Title: Stool polar metabolites in human vegans versus controlled omnivores (HILIC positive mode)

Long-term vegans who kept to their usual diet as outpatients were compared with omnivores who ate a controlled omnivore diet in an inpatient unit. All volunteers took oral vancomycin and neomycin for three days and drank a polyethylene glycol bowel purge during the roughly two-week study. Daily stool was profiled by HILIC–mass spectrometry in positive mode and combined per volunteer.

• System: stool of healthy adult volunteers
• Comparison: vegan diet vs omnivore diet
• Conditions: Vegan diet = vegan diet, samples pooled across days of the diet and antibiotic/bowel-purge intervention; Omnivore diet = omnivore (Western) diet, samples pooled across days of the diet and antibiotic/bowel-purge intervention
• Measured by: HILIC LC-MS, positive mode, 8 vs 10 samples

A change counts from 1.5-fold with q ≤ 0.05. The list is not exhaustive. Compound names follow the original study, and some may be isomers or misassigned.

Of 190 compounds tested, 11 were higher and 15 lower in “Vegan diet” than in “Omnivore diet”.

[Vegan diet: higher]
Caffeine: 31-fold, 7/8 agree; LPE 18:2: 5.5-fold, 8/8 agree; LPC 20:1: 4.7-fold, 8/8 agree; LPC 18:1: 3.8-fold, 8/8 agree; N2,N2-Dimethylguanosine: 3.1-fold, 8/8 agree; LPC 18:2: 3-fold, 8/8 agree; Cytosine: 2.6-fold, 8/8 agree; Piperine: 2.5-fold, 8/8 agree; Trigonelline: 2.1-fold, 8/8 agree; LPE 18:1: 2-fold, 8/8 agree; Trimethylbenzene: 1.6-fold, 7/8 agree.

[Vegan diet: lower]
Anserine: 600-fold, 6/6 agree; 3-Methylhistidine: 16-fold, 8/8 agree; CAR DC3:0(2Me): 12-fold, 8/8 agree; CAR 4:0;O: 11-fold, 8/8 agree; CAR 5:0: 8.7-fold, 8/8 agree; CAR 20:0: 8.2-fold, 7/7 agree; Methylimidazoleacetic acid: 6.1-fold, 8/8 agree; N1-Acetylspermine: 5.3-fold, 7/8 agree; CAR 5:1: 3.6-fold, 8/8 agree; Methylguanidine: 3.1-fold, 8/8 agree; CAR 4:0: 3-fold, 8/8 agree; CAR 18:0: 3-fold, 8/8 agree; 3-Dehydroxycarnitine: 2.6-fold, 8/8 agree; Hydroxyproline: 2.1-fold, 7/8 agree; Methyl N-methylanthranilate: 2-fold, 8/8 agree.

Anserine, a dipeptide found in meat and fish, falls about 600-fold, and 3-methylhistidine, another meat marker, about 15-fold. The rise in caffeine and trigonelline points to coffee drinking, which reflects the vegans' free-living outpatient setting rather than a vegan diet as such.